== Polar metabolites of field-collected Thesium chinense haustoria by GC-TOF-MS ==

In root parasitic plants, haustoria form where the parasite's roots contact a host, creating a bridge for taking up host water and solutes. Haustoria of Thesium chinense were dissected from plants collected together with their hosts in the field. Their polar metabolites, mainly sugars, sugar alcohols, organic acids and amino acids, were measured by GC-TOF-MS after extraction with chloroform, methanol and water.

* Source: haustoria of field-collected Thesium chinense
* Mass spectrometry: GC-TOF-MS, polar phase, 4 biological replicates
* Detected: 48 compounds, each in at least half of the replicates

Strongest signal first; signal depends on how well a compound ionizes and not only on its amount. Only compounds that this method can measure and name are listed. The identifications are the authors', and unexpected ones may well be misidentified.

Malic acid; Citric acid; Glucose; Mannitol; Proline; Sorbitol: detected in 3 of 4; myo-Inositol; Phosphoric acid; Sucrose.
Fructose; Gluconic acid; Galactonic acid; Valine; Maltitol; Threonic acid; 4-Aminobutyric acid; Threonine; Saccharic acid.
Pyroglutamic acid; Ribitol; Trehalose; Fumaric acid; Isoleucine; Tryptophan; Glutamine; Lactic acid: detected in 3 of 4; Mannose.
Aconitic acid; Xylose; Palmitic acid; Glycine; Tyrosine; Levoglucosan; Alanine; Ethanolamine; Glucose 6-phosphate.
Glutamic acid; Glyceric acid; Phenylalanine; beta-Alanine; Fructose 6-phosphate; N-Acetylglucosamine; 4-Hydroxybutyric acid; Glycolic acid; Cysteine.
Nicotianamine; Allantoin; Succinic acid.

Malic and citric acid lead, with glucose, mannitol, proline and sorbitol next. The abundance of sugar alcohols fits the pattern seen in many parasitic plants. Since haustoria penetrate host roots, some host material may contribute to these samples.